# Homo sapiens AOC1 Diamine oxidase [copper-containing]

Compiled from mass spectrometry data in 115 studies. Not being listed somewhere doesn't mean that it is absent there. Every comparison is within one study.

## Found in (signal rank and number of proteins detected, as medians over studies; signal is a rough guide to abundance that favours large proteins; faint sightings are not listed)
  kidney tubulointerstitium	#260 of 6800 (1 study)
  amniotic fluid	#270 of 1700 (2 studies, 150 to 380)
  kidney tubules	#480 of 5000 (1 study)
  ovarian carcinoma	#470 of 4400 (1 study)
  jejunal mucosa	#640 of 6400 (1 study)
  tubulointerstitium	#300 of 1300 (1 study)
  semen	#300 of 1300 (2 studies, 180 to 410)
  kidney cortex	#580 of 4600 (2 studies, 310 to 850)
  seminal plasma	#190 of 460 (2 studies, 90 to 290)
  ileum	#700 of 3500 (1 study)
  intestinal organoid monolayers (Homo sapiens with microbial community)	#940 of 6300 (1 study)
  terminal ileum	#510 of 1500 (1 study)
  kidney	#810 of 3600 (6 studies, 220 to 1500)
  urine	#580 of 1700 (8 studies, middle half 350 to 690)
  colon mucosa	#850 of 3700 (4 studies, 750 to 1100)
  colon	#990 of 4400 (7 studies, 820 to 2100)
  amnion	#690 of 2100 (1 study)
  colon goblet cells	#1300 of 6800 (1 study)
  placental villi (Homo sapiens with Zika virus)	#950 of 3200 (1 study)
  3D intestinal model	#580 of 1100 (1 study)
  intestinal epithelial cell monolayers	#1400 of 5500 (1 study)
  placental villi	#1100 of 3200 (1 study)
  jejunal enterocytes	#1600 of 6200 (1 study)
  intestine	#970 of 2400 (2 studies, 780 to 1200)
  choroid plexus organoids	#1600 of 6300 (1 study)
  ileal surface epithelium	#690 of 1100 (1 study)
  decidua	#990 of 1900 (1 study)
  3D intestinal model (Homo sapiens with Entamoeba histolytica)	#830 of 1200 (1 study)
  enteroids	#2100 of 6300 (1 study)
  ascending colon	#1200 of 2300 (1 study)
  colorectal adenoma	#1900 of 5200 (2 studies, 1200 to 2500)
  proximal colon	#1000 of 1600 (1 study)
  placenta	#1200 of 2000 (2 studies, 880 to 1400)
  blood neutrophils	#1700 of 3800 (5 studies, 1200 to 2600)
  rectal cancer	#1800 of 4000 (1 study)
  colorectal tumor	#2200 of 6100 (3 studies, 1600 to 2300)
  sperm	#1900 of 3800 (4 studies, 940 to 3400)
  prostate	#1600 of 2500 (1 study)
  SW1463 cells	#3000 of 8600 (1 study)
  3D bone model	#1900 of 3300 (1 study)
  TT cells	#3000 of 8100 (1 study)
  jejunal enteroids	#2800 of 6700 (1 study)
  colon organoids	#2000 of 3300 (3 studies, 1200 to 4300)
  liver metastasis	#2900 of 7000 (1 study)
  neutrophils	#2600 of 5000 (1 study)
  colorectal cancer organoids	#3000 of 6400 (1 study)
  GP2d cells	#3200 of 6200 (1 study)
  endometrium	#2600 of 4000 (1 study)
  metastatic pancreatic ductal adenocarcinoma tumor	#3600 of 7000 (1 study)
  ovarian tumor	#3900 of 6400 (1 study)
  transplanted colon organoids	#4100 of 6700 (1 study)
  tumor	#3900 of 6200 (1 study)
  NCI-H660 cells	#4900 of 9500 (1 study)
  LS1034 cells	#4800 of 7900 (1 study)
  lung	#5400 of 9800 (2 studies, 3700 to 7200)
  HAP1 cells	#4800 of 7600 (1 study)
  HepG2 cells	#5700 of 8200 (1 study)

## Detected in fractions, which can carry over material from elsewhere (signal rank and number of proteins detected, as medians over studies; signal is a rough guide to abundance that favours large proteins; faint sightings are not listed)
  DiFi cells, extracellular nanoparticles	#35 of 1300 (1 study)
  AsPC-1 cells, culture medium	#61 of 1300 (1 study)
  amniotic fluid, depleted of abundant proteins (Homo sapiens with Human cytomegalovirus)	#62 of 960 (1 study)
  LS1034 cells, culture medium	#160 of 5700 (1 study)
  kidney machine perfusate, depleted of abundant proteins	#92 of 600 (1 study)
  SW480 cells, culture medium	#260 of 3700 (2 studies)
  LNCaP cells, extracellular vesicles	#280 of 3800 (1 study)
  HT-29 cells, culture medium	#270 of 2200 (1 study)
  urine, extracellular vesicles	#260 of 1700 (5 studies, 140 to 430)
  colorectal cancer organoids, culture medium	#390 of 3700 (1 study)
  seminal plasma, extracellular vesicles	#170 of 720 (1 study)
  amniotic fluid, extracellular vesicles	#410 of 3400 (2 studies, 340 to 470)
  COLO 205 cells, culture medium	#340 of 2200 (1 study)
  placenta, extracellular matrix	#250 of 1100 (1 study)
  Caco-2 cells, culture medium	#400 of 2200 (1 study)
  HaCaT cells, cell surface	#290 of 1100 (1 study)
  HT-29 cells, extracellular vesicles	#690 of 2300 (1 study)

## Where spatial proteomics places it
  nucleus (UniProt gives secreted and extracellular space)	NCI-H727 cells

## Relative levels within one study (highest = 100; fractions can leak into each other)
  large intestine cancer cell lines 100, biliary tract cancer cell lines 17, lung cancer cell lines 15, bone cancer cell lines 14, down to soft tissue cancer cell lines 9
  TT cells 100, COR-L24 cells 1
  fractions of DiFi cells: non-vesicular fraction 100, heavy extracellular vesicles 29, extracellular vesicles 6
  terminal ileum 100, proximal colon 26, distal colon 21

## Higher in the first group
  term vs second trimester gestation, in extracellular vesicles isolated from human amniotic fluid: 13-fold (n=6)
  differentiated cells vs stem cells, in differentiated epithelial cells of human colon organoids grown in vitro vs stem cells of human colon organoids grown in vitro: 2.2-fold (n=3)
  goblet cells vs stem cells, in goblet cells of human colon organoids grown in vitro vs stem cells of human colon organoids grown in vitro: 1.8-fold (n=3)
  microsatellite stable colorectal cancer vs healthy colon, in newly synthesized secreted proteins in culture medium of patient-derived colon organoids: 14-fold (n=3)
  Barrett's esophagus vs normal esophagus, in esophageal biopsies from humans: 1.9-fold (n=5)
  PRMT6 knockout vs none, both in JMJD5 knockout cells, in human HepG2 cells: 1.6-fold (n=3)
  basal-out suspension culture vs Matrigel culture, both in differentiation medium for 6 days, in human jejunal enteroids derived from adult stem cells: 13-fold (n=4)
  apical-out suspension culture vs Matrigel culture, both in differentiation medium for 6 days, in human jejunal enteroids derived from adult stem cells: 16-fold (n=4)
  signet ring carcinoma cells vs non-cancerous epithelial cells, in laser-microdissected cells from formalin-fixed prostate tissue of a patient with signet ring cell carcinoma: 3.4-fold (n=3)
  hypoxia vs normoxia, both at pH 7.4, in human SW1222 colorectal cancer cells: 1.5-fold (n=3)
  hypoxia vs normoxia, both at pH 6.4, in human SW1222 colorectal cancer cells: 2.1-fold (n=3)
  temozolomide for 10 days vs untreated, in human U251 glioblastoma cells under continuous temozolomide treatment: quantified only in Day 10 (n=5)

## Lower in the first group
  primary colorectal cancer tumour vs normal colon tissue, in formalin-fixed paraffin-embedded tissue from colorectal cancer patients: 2.6-fold (n=16)
  primary colorectal carcinoma vs normal adjacent mucosa, in colon tissue of patients with metastatic colorectal cancer: 3.2-fold (n=4)
  colorectal cancer tumor vs adjacent normal tissue, in colon tissue from colorectal cancer patients: 2.6-fold (n=45)
  colorectal cancer vs adenoma, in colorectal carcinoma tissue vs colorectal adenoma tissue: 2.4-fold (n=30)
  vaccinia virus infection (18 h) vs mock, in human HFFF-TERT fibroblasts, cell-surface glycoprotein enrichment: 1.8-fold (n=2)
  Inflachromene (5 days) vs untreated, in proliferative early-passage human IMR90 lung fibroblasts: 1.6-fold (n=3)
  serum starvation (0.01% FBS, 1 day) vs complete medium, in proliferative early-passage human IMR90 lung fibroblasts: quantified only in untreated (n=3)
  replicative senescent vs proliferative cells, in human IMR90 lung fibroblasts: 2.5-fold (n=4)
  chromophobe renal cell carcinoma tumour vs adjacent healthy kidney tissue, in adjacent non-tumour kidney tissue from patients with chromophobe renal cell carcinoma: quantified only in healthy kidney (n=10)
  squamous cell carcinoma vs adenocarcinoma, in early-stage non-small cell lung cancer tumours: 1.4-fold (n=32)
  E14 (1 µM, 18 h) vs DMSO, in human MM.1S multiple myeloma cells: 1.5-fold (n=4)
  recipients 4 weeks after transplantation vs donors before transplantation, in urine of people in living kidney transplantation: 1.5-fold (n=23)

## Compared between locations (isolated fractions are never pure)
  exomeres vs extracellular vesicle pellet, 2D culture, in conditioned medium of human DiFi colorectal cancer cells: 2.5-fold higher (n=3)
  exomeres vs extracellular vesicle pellet, 3D culture, in conditioned medium of human DiFi colorectal cancer cells: 2.8-fold higher (n=3)
  non-vesicular fraction vs small EVs, in conditioned medium of human DiFi colorectal cancer cells grown in a 3D hollow-fiber bioreactor: 17-fold higher (n=4)